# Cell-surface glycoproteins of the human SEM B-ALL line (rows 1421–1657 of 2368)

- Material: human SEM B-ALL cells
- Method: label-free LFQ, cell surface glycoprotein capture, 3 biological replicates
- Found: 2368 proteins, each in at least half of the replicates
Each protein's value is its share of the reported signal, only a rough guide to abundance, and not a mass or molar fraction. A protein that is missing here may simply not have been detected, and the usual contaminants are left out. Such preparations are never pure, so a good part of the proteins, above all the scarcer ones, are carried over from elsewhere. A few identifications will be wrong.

RNA-binding motif protein, X chromosome (RBMX/RBMXL1): 28 ppm, annotated in: nucleus; Small ribosomal subunit protein uS14 (RPS29): 28 ppm, annotated in: cytoplasm and cytosol; Splicing factor 3A subunit 3 (SF3A3): 28 ppm, annotated in: nucleus; Cytosolic Fe-S cluster assembly factor NUBP2 (NUBP2): 28 ppm, annotated in: nucleus and cytoplasm; Utrophin (UTRN): 28 ppm, annotated in: postsynaptic cell membrane and cytoplasm; Cold shock domain-containing protein E1 (CSDE1): 28 ppm, annotated in: cytoplasm and stress granule; Mast cell-expressed membrane protein 1 (MCEMP1): 28 ppm, found in 2 of 3, annotated in: membrane; Chromodomain-helicase-DNA-binding protein 3 (CHD3): 27 ppm, annotated in: nucleus and pml body; Ceroid-lipofuscinosis neuronal protein 6 (CLN6): 27 ppm, annotated in: endoplasmic reticulum.
Peroxiredoxin-6 (PRDX6): 27 ppm, annotated in: cytoplasm and lysosome; Triosephosphate isomerase (TPI1): 27 ppm, annotated in: cytoplasm; Syntenin-1 (SDCBP): 27 ppm, annotated in: cell junction and focal adhesion; NADH dehydrogenase [ubiquinone] flavoprotein 2, mitochondrial (NDUFV2): 27 ppm, annotated in: mitochondrion; Serine/arginine-rich splicing factor 1 (SRSF1): 27 ppm, annotated in: cytoplasm and nucleus; A-kinase anchor protein 8 (AKAP8): 27 ppm, annotated in: nucleus and nucleolus; Eukaryotic translation initiation factor 5B (EIF5B): 27 ppm, annotated in: cytoplasm; Mitochondrial thiamine pyrophosphate carrier (SLC25A19): 27 ppm, annotated in: mitochondrion; Parkinson disease protein 7 (PARK7): 27 ppm, annotated in: cell membrane and cytoplasm.
Protein unc-45 homolog A (UNC45A): 27 ppm, annotated in: cytoplasm and perinuclear region; Phosphoribosylformylglycinamidine synthase (PFAS): 27 ppm, annotated in: cytoplasm; Protein phosphatase 1F (PPM1F): 26 ppm; ATP-dependent RNA helicase DDX50 (DDX50): 26 ppm, annotated in: nucleus and nucleolus; Protein virilizer homolog (VIRMA): 26 ppm, annotated in: nucleus and nucleoplasm; RNA-binding protein FXR1 (FXR1): 26 ppm, annotated in: cytoplasm and cytoplasmic ribonucleoprotein granule; Lipid scramblase CLPTM1L (CLPTM1L): 26 ppm, annotated in: endoplasmic reticulum; Programmed cell death 6-interacting protein (PDCD6IP): 26 ppm, annotated in: cytoplasm and cytosol; Alpha-(1,3)-fucosyltransferase 4 (FUT4): 26 ppm, annotated in: Golgi.
Saccharopine dehydrogenase-like oxidoreductase (SCCPDH): 26 ppm; Transmembrane emp24 domain-containing protein 4 (TMED4): 26 ppm, annotated in: endoplasmic reticulum; Cleavage and polyadenylation specificity factor subunit 6 (CPSF6): 26 ppm, annotated in: nucleus and nucleoplasm; Large ribosomal subunit protein uL22m (MRPL22): 26 ppm, annotated in: mitochondrion; Malectin (MLEC): 26 ppm, annotated in: endoplasmic reticulum; FAS-associated factor 2 (FAF2): 26 ppm, annotated in: cytoplasm and lipid droplet; TBC1 domain family member 5 (TBC1D5): 26 ppm, annotated in: endosome membrane and cytoplasmic vesicle; Stromal cell-derived factor 2-like protein 1 (SDF2L1): 26 ppm, annotated in: endoplasmic reticulum; 26S proteasome non-ATPase regulatory subunit 1 (PSMD1): 26 ppm.
Polyribonucleotide nucleotidyltransferase 1, mitochondrial (PNPT1): 26 ppm, annotated in: cytoplasm and mitochondrion; Sortilin (SORT1): 26 ppm, annotated in: Golgi and endosome membrane; GTPase NRas (NRAS/HRAS): 26 ppm, annotated in: cell membrane and Golgi; Coronin-1C (CORO1C): 26 ppm, annotated in: cell membrane and cell projection; Inactive tyrosine-protein kinase transmembrane receptor ROR1 (ROR1): 26 ppm, annotated in: membrane and cell projection; Transmembrane protein 117 (TMEM117): 26 ppm, annotated in: cell membrane; Large ribosomal subunit protein mL44 (MRPL44): 26 ppm, annotated in: mitochondrion; 2-methoxy-6-polyprenyl-1,4-benzoquinol methylase, mitochondrial (COQ5): 26 ppm, annotated in: mitochondrion; MICOS complex subunit MIC13 (MICOS13): 26 ppm, annotated in: mitochondrion.
Serine/threonine-protein kinase D2 (PRKD2): 26 ppm, annotated in: cytoplasm and cell membrane; Phospholipase A-2-activating protein (PLAA): 26 ppm, annotated in: nucleus and cytoplasm; Transmembrane protein 43 (TMEM43): 26 ppm, annotated in: endoplasmic reticulum and nucleus; Transcription factor Sp3 (SP3): 25 ppm, annotated in: nucleus and pml body; AP-3 complex subunit mu-1 (AP3M1): 25 ppm, annotated in: Golgi and cytoplasmic vesicle membrane; Large ribosomal subunit protein mL49 (MRPL49): 25 ppm, annotated in: mitochondrion; PH and SEC7 domain-containing protein 3 (PSD3): 25 ppm, annotated in: cell membrane and cell projection; Zinc finger MYM-type protein 3 (ZMYM3): 25 ppm, annotated in: nucleus; Tyrosine-protein kinase Fyn (FYN): 25 ppm, annotated in: cytoplasm and nucleus.
Exosome RNA helicase MTR4 (MTREX): 25 ppm, annotated in: nucleus and nucleoplasm; Splicing factor 3B subunit 5 (SF3B5): 25 ppm, annotated in: nucleus; Small ribosomal subunit protein uS15m (MRPS15): 25 ppm, annotated in: mitochondrion; Importin subunit alpha-5 (KPNA1): 25 ppm, annotated in: cytoplasm and nucleus; Myotrophin (MTPN): 25 ppm, annotated in: cytoplasm and nucleus; TraB domain-containing protein (TRABD): 25 ppm; Lysosomal alpha-mannosidase (MAN2B1): 25 ppm, annotated in: lysosome; Stromal interaction molecule 1 (STIM1): 25 ppm, annotated in: cell membrane and endoplasmic reticulum; Aldo-keto reductase family 1 member B1 (AKR1B1): 25 ppm, annotated in: cytoplasm.
Membrane-bound acylglycerophosphatidylinositol O-acyltransferase MBOAT7 (MBOAT7): 25 ppm, annotated in: endoplasmic reticulum; Spartin (SPART): 25 ppm, annotated in: cytoplasm and midbody; Pogo transposable element with ZNF domain (POGZ): 25 ppm, annotated in: nucleus and chromosome; BUB3-interacting and GLEBS motif-containing protein ZNF207 (ZNF207): 25 ppm, annotated in: nucleus and chromosome; Centromere/kinetochore protein zw10 homolog (ZW10): 25 ppm, annotated in: cytoplasm and endoplasmic reticulum; 26S proteasome non-ATPase regulatory subunit 13 (PSMD13): 24 ppm; Splicing factor U2AF 65 kDa subunit (U2AF2): 24 ppm, annotated in: nucleus; Calcium load-activated calcium channel (TMCO1): 24 ppm, annotated in: endoplasmic reticulum and Golgi; Kinesin-like protein KIF2C (KIF2C): 24 ppm, annotated in: cytoplasm and cytoskeleton.
Serine/threonine-protein kinase Nek9 (NEK9): 24 ppm, annotated in: cytoplasm and nucleus; RNA-binding protein PNO1 (PNO1): 24 ppm, annotated in: nucleus and nucleolus; Ras-related protein Rab-27A (RAB27A): 24 ppm, found in 2 of 3, annotated in: membrane and melanosome; EMILIN-1 (EMILIN1): 24 ppm, annotated in: secreted and extracellular space; Small ribosomal subunit protein mS35 (MRPS35): 24 ppm, annotated in: mitochondrion; ADP-ribosylation factor-like protein 8B (ARL8B): 24 ppm, annotated in: late endosome membrane and lysosome; Proteasome subunit alpha type-5 (PSMA5): 24 ppm, annotated in: cytoplasm and nucleus; Glycine amidinotransferase, mitochondrial (GATM): 24 ppm, annotated in: mitochondrion and cytoplasm; SWI/SNF-related matrix-associated actin-dependent regulator of chromatin subfamily B member 1 (SMARCB1): 24 ppm, annotated in: nucleus.
SWI/SNF-related matrix-associated actin-dependent regulator of chromatin subfamily A containing DEAD/H box 1 (SMARCAD1): 24 ppm, annotated in: nucleus and chromosome; Tapasin (TAPBP): 24 ppm, annotated in: endoplasmic reticulum; V-type proton ATPase subunit H (ATP6V1H): 24 ppm, annotated in: cytoplasmic vesicle and clathrin-coated vesicle membrane; Aspartyl/asparaginyl beta-hydroxylase (ASPH): 24 ppm, annotated in: endoplasmic reticulum and sarcoplasmic reticulum membrane; AP-1 complex subunit mu-1 (AP1M1): 24 ppm, annotated in: Golgi and cytoplasmic vesicle; Zinc finger protein 638 (ZNF638): 24 ppm, annotated in: nucleus; 5-hydroxytryptamine receptor 1F (HTR1F): 24 ppm, annotated in: cell membrane; Gamma-tubulin complex component 2 (TUBGCP2): 24 ppm, annotated in: cytoplasm and cytoskeleton; Dimethyladenosine transferase 2, mitochondrial (TFB2M): 24 ppm, found in 2 of 3, annotated in: mitochondrion.
Eukaryotic translation initiation factor 3 subunit G (EIF3G): 24 ppm, annotated in: cytoplasm and nucleus; Thiamine transporter 1 (SLC19A2): 24 ppm, annotated in: cell membrane; GPI-anchor transamidase component PIGT (PIGT): 24 ppm, annotated in: endoplasmic reticulum; Phosphatidylserine synthase 1 (PTDSS1): 24 ppm, annotated in: endoplasmic reticulum; Enhancer of mRNA-decapping protein 4 (EDC4): 24 ppm, annotated in: cytoplasm and p-body; Hematopoietic lineage cell-specific protein (HCLS1): 24 ppm, annotated in: membrane and cytoplasm; G protein-coupled receptor kinase 6 (GRK6): 24 ppm, annotated in: membrane; Signal transducer and activator of transcription 1-alpha/beta (STAT1): 24 ppm, annotated in: cytoplasm and nucleus; Schlafen family member 11 (SLFN11): 24 ppm, annotated in: nucleus and chromosome.
Small ribosomal subunit protein mS25 (MRPS25): 23 ppm, annotated in: mitochondrion; Mitochondrial adenyl nucleotide antiporter SLC25A24 (SLC25A24): 23 ppm, annotated in: mitochondrion; Estradiol 17-beta-dehydrogenase 11 (HSD17B11): 23 ppm, annotated in: endoplasmic reticulum and lipid droplet; Tyrosine-protein kinase Lck (LCK): 23 ppm, annotated in: cell membrane and cytoplasm; Bifunctional purine biosynthesis protein ATIC (ATIC): 23 ppm, annotated in: cytoplasm and cytosol; NADH dehydrogenase [ubiquinone] 1 beta subcomplex subunit 8, mitochondrial (NDUFB8): 23 ppm, annotated in: mitochondrion; Lipid droplet-regulating VLDL assembly factor AUP1 (AUP1): 23 ppm, annotated in: endoplasmic reticulum and lipid droplet; RNA polymerase-associated protein CTR9 homolog (CTR9): 23 ppm, annotated in: nucleus; MAP7 domain-containing protein 1 (MAP7D1): 23 ppm, annotated in: cytoplasm and cytoskeleton.
Phosphatidylinositol-3-phosphatase SAC1 (SACM1L): 23 ppm, annotated in: endoplasmic reticulum and Golgi; Thioredoxin-related transmembrane protein 4 (TMX4): 23 ppm, annotated in: nucleus and endoplasmic reticulum; Rho guanine nucleotide exchange factor 6 (ARHGEF6): 23 ppm, annotated in: cell projection and lamellipodium; Leukocyte immunoglobulin-like receptor subfamily B member 1 (LILRB1): 23 ppm, found in 2 of 3, annotated in: cell membrane and secreted; Coronin-1B (CORO1B): 23 ppm, annotated in: cytoplasm and cytoskeleton; E3 ubiquitin-protein ligase TRIP12 (TRIP12): 23 ppm, annotated in: nucleus and nucleoplasm; Nucleolar transcription factor 1 (UBTF): 23 ppm, found in 2 of 3, annotated in: nucleus and nucleolus; Uridine 5'-monophosphate synthase (UMPS): 23 ppm; Kinetochore-associated protein 1 (KNTC1): 23 ppm, annotated in: cytoplasm and nucleus.
WD repeat and HMG-box DNA-binding protein 1 (WDHD1): 23 ppm, annotated in: nucleus and nucleoplasm; Tetraspanin-4 (TSPAN4): 23 ppm, annotated in: cell membrane; Superkiller complex protein 3 (SKIC3): 23 ppm, annotated in: cytoplasm and nucleus; Actin-like protein 6A (ACTL6A): 23 ppm, annotated in: nucleus; Probable U3 small nucleolar RNA-associated protein 11 (UTP11): 23 ppm, annotated in: nucleus and nucleolus; Large ribosomal subunit protein mL41 (MRPL41): 23 ppm, annotated in: mitochondrion; Protein NDRG1 (NDRG1): 23 ppm, annotated in: cytoplasm and cytosol; Kinesin-like protein KIF2A (KIF2A): 23 ppm, annotated in: cytoplasm and cytoskeleton; Tubulin beta-4A chain (TUBB4A): 23 ppm, annotated in: cytoplasm and cytoskeleton.
Vacuolar protein sorting-associated protein 4B (VPS4B): 23 ppm, annotated in: late endosome membrane; Sialic acid-binding Ig-like lectin 9 (SIGLEC9): 23 ppm, annotated in: membrane; Transcription elongation factor A protein 1 (TCEA1): 23 ppm, annotated in: nucleus; Serrate RNA effector molecule homolog (SRRT): 22 ppm, annotated in: nucleus and nucleoplasm; Serine incorporator 1 (SERINC1): 22 ppm, annotated in: endoplasmic reticulum; Exosome complex component 10 (EXOSC10): 22 ppm, annotated in: cytoplasm and nucleus; Sideroflexin-4 (SFXN4): 22 ppm, annotated in: mitochondrion; Heme oxygenase 2 (HMOX2): 22 ppm, found in 2 of 3, annotated in: microsome membrane and endoplasmic reticulum; Antigen peptide transporter 2 (TAP2): 22 ppm, annotated in: endoplasmic reticulum.
Probable ATP-dependent RNA helicase DHX37 (DHX37): 22 ppm, annotated in: nucleus and nucleolus; Guanine nucleotide-binding protein G(I)/G(S)/G(O) subunit gamma-5 (GNG5): 22 ppm, annotated in: cell membrane; Small COPII coat GTPase SAR1A (SAR1A): 22 ppm, annotated in: endoplasmic reticulum and Golgi; Lysosome-associated membrane glycoprotein 5 (LAMP5): 22 ppm, annotated in: cell membrane and cytoplasmic vesicle; CD180 antigen (CD180): 22 ppm, annotated in: cell membrane; PCI domain-containing protein 2 (PCID2): 22 ppm, annotated in: cytoplasm and nucleus; Exportin-7 (XPO7): 22 ppm, annotated in: cytoplasm and nucleus; CapZ-interacting protein (RCSD1): 22 ppm; Clathrin interactor 1 (CLINT1): 22 ppm, annotated in: cytoplasm and perinuclear region.
Pyruvate dehydrogenase protein X component, mitochondrial (PDHX): 22 ppm, annotated in: mitochondrion; Protein NDRG3 (NDRG3): 22 ppm; Protein phosphatase 3 catalytic subunit alpha (PPP3CA/PPP3CB): 22 ppm, annotated in: cytoplasm and cell membrane; Translocon-associated protein subunit delta (SSR4): 22 ppm, annotated in: endoplasmic reticulum; LRP chaperone MESD (MESD): 22 ppm, annotated in: endoplasmic reticulum; Ras-related C3 botulinum toxin substrate 1 (RAC1): 22 ppm, found in 2 of 3, annotated in: cell membrane and melanosome; Ribonucleases P/MRP protein subunit POP1 (POP1): 22 ppm, annotated in: nucleus and nucleolus; Threonine--tRNA ligase, mitochondrial (TARS2): 22 ppm, annotated in: mitochondrion; Acyl-coenzyme A thioesterase 9, mitochondrial (ACOT9): 22 ppm, annotated in: mitochondrion.
Neural cell adhesion molecule L1 (L1CAM): 22 ppm, annotated in: cell membrane and cell projection; Large ribosomal subunit protein bL21m (MRPL21): 22 ppm, annotated in: mitochondrion; SUN domain-containing protein 1 (SUN1): 22 ppm, annotated in: nucleus; Transformation/transcription domain-associated protein (TRRAP): 22 ppm, annotated in: nucleus; 4-trimethylaminobutyraldehyde dehydrogenase (ALDH9A1): 22 ppm, annotated in: cytoplasm and cytosol; Protein FAM234B (FAM234B): 22 ppm, annotated in: membrane and Golgi; Nucleolar MIF4G domain-containing protein 1 (NOM1): 22 ppm, annotated in: nucleus and nucleolus; Very long chain fatty acid elongase 1 (ELOVL1): 22 ppm, annotated in: endoplasmic reticulum; Chromodomain-helicase-DNA-binding protein 1 (CHD1): 21 ppm, annotated in: nucleus and cytoplasm.
Tripartite motif-containing protein 72 (TRIM72): 21 ppm, annotated in: cell membrane and sarcolemma; Superkiller complex protein 2 (SKIC2): 21 ppm, annotated in: nucleus and cytoplasm; Tumor necrosis factor receptor superfamily member 10A (TNFRSF10A): 21 ppm, annotated in: cell membrane and membrane raft; Unhealthy ribosome biogenesis protein 2 homolog (URB2): 21 ppm, found in 2 of 3, annotated in: nucleus and nucleolus; Succinate--CoA ligase [GDP-forming] subunit beta, mitochondrial (SUCLG2): 21 ppm, annotated in: mitochondrion; Phosphatidylinositol 4-kinase alpha (PI4KA): 21 ppm, annotated in: cytoplasm and cell membrane; U4/U6 small nuclear ribonucleoprotein Prp31 (PRPF31): 21 ppm, annotated in: nucleus and cajal body; Cleavage and polyadenylation specificity factor subunit 4 (CPSF4): 21 ppm, found in 2 of 3, annotated in: nucleus; Lysosomal acid phosphatase (ACP2): 21 ppm, annotated in: lysosome.
Eukaryotic translation initiation factor 4B (EIF4B): 21 ppm; Large ribosomal subunit protein uL2m (MRPL2): 21 ppm, annotated in: mitochondrion; NADH dehydrogenase [ubiquinone] 1 beta subcomplex subunit 6 (NDUFB6): 21 ppm, annotated in: mitochondrion; Small ribosomal subunit protein mS23 (MRPS23): 21 ppm, annotated in: mitochondrion; 2'-5'-oligoadenylate synthase 2 (OAS2): 21 ppm, annotated in: cytoplasm and perinuclear region; Ras-related protein Rab-35 (RAB35): 21 ppm, annotated in: cell membrane and membrane; DNA-directed RNA polymerase II subunit RPB3 (POLR2C): 21 ppm, annotated in: nucleus; Ataxin-10 (ATXN10): 21 ppm, annotated in: cytoplasm and perinuclear region; Tudor domain-containing protein 15 (TDRD15): 21 ppm, found in 2 of 3.
SNW domain-containing protein 1 (SNW1): 21 ppm, annotated in: nucleus; 45 kDa calcium-binding protein (SDF4): 21 ppm, annotated in: Golgi and cytoplasm; Septin-6 (SEPTIN6): 21 ppm, annotated in: cytoplasm and cytoskeleton; Thromboxane A2 receptor (TBXA2R): 21 ppm, annotated in: cell membrane; Transmembrane protein 214 (TMEM214): 21 ppm, annotated in: endoplasmic reticulum; Flap endonuclease 1 (FEN1): 21 ppm, annotated in: nucleus and nucleolus; Tubulin alpha-1C chain (TUBA1C): 21 ppm, annotated in: cytoplasm and cytoskeleton; Eukaryotic translation initiation factor 2 subunit 1 (EIF2S1): 21 ppm, annotated in: cytoplasm and stress granule; DNA-binding protein SATB1 (SATB1): 20 ppm, annotated in: nucleus and pml body.
Casein kinase I isoform gamma-3 (CSNK1G3): 20 ppm, annotated in: cytoplasm; Mitochondrial import receptor subunit TOM22 homolog (TOMM22): 20 ppm, annotated in: mitochondrion; Large ribosomal subunit protein bL12m (MRPL12): 20 ppm, annotated in: mitochondrion; Ras-related protein Rab-1A (RAB1A): 20 ppm, annotated in: Golgi and endoplasmic reticulum; DnaJ homolog subfamily C member 3 (DNAJC3): 20 ppm, annotated in: endoplasmic reticulum; Histone deacetylase complex subunit SAP18 (SAP18): 20 ppm, annotated in: nucleus and cytoplasm; Serine/threonine-protein phosphatase 6 catalytic subunit (PPP6C): 20 ppm, annotated in: mitochondrion and cytoplasm; Cell division cycle and apoptosis regulator protein 1 (CCAR1): 20 ppm, annotated in: cytoplasm and perinuclear region; Insulin-like growth factor 2 mRNA-binding protein 3 (IGF2BP3): 20 ppm, annotated in: nucleus and cytoplasm.
Cullin-5 (CUL5): 20 ppm, annotated in: nucleus; Presequence protease, mitochondrial (PITRM1): 20 ppm, annotated in: mitochondrion; Serine/threonine-protein phosphatase 2A 56 kDa regulatory subunit delta isoform (PPP2R5D): 20 ppm, annotated in: cytoplasm and nucleus; Cytochrome b5 type B (CYB5B): 20 ppm, annotated in: mitochondrion; Heterogeneous nuclear ribonucleoprotein H2 (HNRNPH2): 20 ppm, annotated in: nucleus and nucleoplasm; Alkyldihydroxyacetonephosphate synthase, peroxisomal (AGPS): 20 ppm, annotated in: peroxisome; Mitochondrial chaperone BCS1 (BCS1L): 20 ppm, annotated in: mitochondrion; Cleavage and polyadenylation specificity factor subunit 5 (NUDT21): 20 ppm, found in 2 of 3, annotated in: nucleus and cytoplasm; Myeloid cell surface antigen CD33 (CD33): 20 ppm, annotated in: cell membrane and peroxisome.
GPI-anchor transamidase component PIGS (PIGS): 20 ppm, annotated in: endoplasmic reticulum; Deoxyuridine 5'-triphosphate nucleotidohydrolase, mitochondrial (DUT): 20 ppm, found in 2 of 3, annotated in: nucleus and mitochondrion; Probable ATP-dependent RNA helicase DDX41 (DDX41): 20 ppm, annotated in: nucleus and cytoplasm; Pre-mRNA-splicing factor RBM22 (RBM22): 20 ppm, annotated in: nucleus and cytoplasm; Probable ATP-dependent RNA helicase DDX23 (DDX23): 20 ppm, annotated in: nucleus and chromosome; Large ribosomal subunit protein uL24m (MRPL24): 20 ppm, annotated in: mitochondrion; V-type proton ATPase 116 kDa subunit a 2 (ATP6V0A2): 20 ppm, annotated in: cell membrane and endosome membrane; Phospholipid hydroperoxide glutathione peroxidase GPX4 (GPX4): 20 ppm, annotated in: mitochondrion and cytoplasm; Developmentally-regulated GTP-binding protein 1 (DRG1): 20 ppm, annotated in: nucleus and cytoplasm.
Toll-like receptor 1 (TLR1): 20 ppm, annotated in: cell membrane and cytoplasmic vesicle; Serine/threonine-protein phosphatase 6 regulatory subunit 3 (PPP6R3): 20 ppm, annotated in: cytoplasm and nucleus; N-acetylglucosamine-6-sulfatase (GNS): 20 ppm, annotated in: lysosome; Cathepsin D (CTSD): 20 ppm, annotated in: lysosome and melanosome; Microtubule-associated protein 1S (MAP1S): 19 ppm, annotated in: nucleus and cytoplasm; Adenylate kinase 2, mitochondrial (AK2): 19 ppm, annotated in: mitochondrion; Syntaxin-4 (STX4): 19 ppm, annotated in: cell membrane and cell projection; Heme A synthase COX15 (COX15): 19 ppm, annotated in: mitochondrion; Ras-related protein Rap-2c (RAP2C): 19 ppm, annotated in: cytoplasm and recycling endosome membrane.
Lupus La protein (SSB): 19 ppm, annotated in: nucleus; Putative lipid scramblase CLPTM1 (CLPTM1): 19 ppm, annotated in: membrane; RNA helicase aquarius (AQR): 19 ppm, annotated in: nucleus and nucleoplasm; Carnitine O-palmitoyltransferase 1, liver isoform (CPT1A): 19 ppm, annotated in: mitochondrion; Caprin-1 (CAPRIN1): 19 ppm, annotated in: cytoplasm and cytoplasmic ribonucleoprotein granule; Fc receptor-like A (FCRLA): 19 ppm, found in 2 of 3, annotated in: cytoplasm; NADH dehydrogenase [ubiquinone] 1 alpha subcomplex subunit 13 (NDUFA13): 19 ppm, annotated in: mitochondrion and nucleus; Lysophosphatidylcholine acyltransferase 1 (LPCAT1): 19 ppm, annotated in: endoplasmic reticulum and Golgi; V-type proton ATPase 116 kDa subunit a 3 (TCIRG1): 19 ppm, annotated in: membrane.
C-terminal-binding protein 2 (CTBP2): 19 ppm, found in 2 of 3, annotated in: nucleus and synapse; Glutamate-rich WD repeat-containing protein 1 (GRWD1): 19 ppm, found in 2 of 3, annotated in: nucleus and nucleolus; Zinc finger CCCH domain-containing protein 4 (ZC3H4): 19 ppm, annotated in: chromosome.